== LOC100790223 (Protein disulfide-isomerase), Glycine max ==

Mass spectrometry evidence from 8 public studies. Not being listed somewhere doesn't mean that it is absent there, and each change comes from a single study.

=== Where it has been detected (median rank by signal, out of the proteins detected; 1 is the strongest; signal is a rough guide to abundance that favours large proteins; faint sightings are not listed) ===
• root — no. 380 of 5500 (1 study)
• alternative protein food — no. 430 of 4300 (1 study)
• radicle — no. 510 of 3100 (1 study)
• tofu — no. 600 of 1300 (1 study)
• leaf — no. 1100 of 1900 (3 studies, 1000 to 1200)
• seed — no. 1700 of 3500 (1 study)